## PE 18:0_17:0

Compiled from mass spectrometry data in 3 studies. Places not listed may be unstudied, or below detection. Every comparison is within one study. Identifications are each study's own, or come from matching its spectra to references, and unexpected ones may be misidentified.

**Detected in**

- MCF-7 cells (Homo sapiens)  1 study
- T-47D cells (Homo sapiens)  1 study
- A549 cells (Homo sapiens)  1 study
- bone marrow-derived macrophages (Mus musculus)  1 study

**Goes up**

- bone marrow-derived macrophages from male C57BL/6J mice | TLR2 ligand (48 h) vs untreated | 1.9× (n=4)
- bone marrow-derived macrophages from male C57BL/6J mice | TLR3 ligand (48 h) vs untreated | 1.5× (n=4)
- bone marrow-derived macrophages from male C57BL/6J mice | TLR4 ligand (48 h) vs untreated | 2× (n=4)
- bone marrow-derived macrophages from male C57BL/6J mice | TLR7 ligand (48 h) vs untreated | 2.3× (n=4)
- bone marrow-derived macrophages from male C57BL/6J mice | TLR9 ligand (48 h) vs untreated | 2.4× (n=4)
- bone marrow-derived macrophages differentiated in culture from C57BL/6J mice | TLR2 ligand (24 h) vs untreated | 1.6× (n=4)
- bone marrow-derived macrophages differentiated in culture from C57BL/6J mice | TLR7 ligand (24 h) vs untreated | 1.8× (n=4)
- bone marrow-derived macrophages differentiated in culture from C57BL/6J mice | TLR9 ligand (24 h) vs untreated | 1.9× (n=4)
- bone marrow-derived macrophages differentiated in culture from C57BL/6J mice | TLR2 ligand (48 h) vs untreated | 2.4× (n=4); this study has 4 more such comparisons
- bone marrow-derived macrophages from C57BL/6J mice | TLR2 ligand (48 h) vs untreated, wild type | 1.7× (n=4)
- bone marrow-derived macrophages from C57BL/6J mice | TLR4 ligand (48 h) vs untreated, wild type | 2.1× (n=4)
- bone marrow-derived macrophages from C57BL/6J mice | TLR2 ligand (48 h) vs untreated, TRIF knockout | 1.9× (n=4)
- bone marrow-derived macrophages from C57BL/6J mice | TLR3 ligand (48 h) vs untreated, TRIF knockout | 1.7× (n=4)
- bone marrow-derived macrophages from C57BL/6J mice | TLR4 ligand (48 h) vs untreated, TRIF knockout | 2.3× (n=3)
- bone marrow-derived macrophages from C57BL/6J mice | TLR2 ligand (48 h) vs untreated | 2.1× (n=4)
- bone marrow-derived macrophages from C57BL/6J mice | TLR3 ligand (48 h) vs untreated | 1.6× (n=4)
- bone marrow-derived macrophages from C57BL/6J mice | TLR4 ligand (48 h) vs untreated | 2.5× (n=4)
- bone marrow-derived macrophages from C57BL/6J mice | TLR7 ligand (48 h) vs untreated | 2.8× (n=4); this study has 2 more such comparisons
- bone marrow-derived macrophages from C57BL/6J mice, wild-type | TLR4 ligand vs untreated | 2.5× (n=4)
- bone marrow-derived macrophages from C57BL/6J mice, wild-type | TLR4 ligand plus interferon-gamma vs untreated | 2.6× (n=4)
- bone marrow-derived macrophages from C57BL/6J mice, IFNAR knockout | interferon-gamma vs untreated, in IFNAR knockout cells | 1.7× (n=4)
- bone marrow-derived macrophages from C57BL/6J mice, IFNAR knockout | TLR4 ligand vs untreated, in IFNAR knockout cells | 2.2× (n=4)
- bone marrow-derived macrophages from C57BL/6J mice, IFNAR knockout | TLR4 ligand plus interferon-gamma vs untreated, in IFNAR knockout cells | 2.5× (n=4)
- human T-47D breast cancer cells | palbociclib (200 nM, 7 days) vs DMSO | 1.6× (n=4)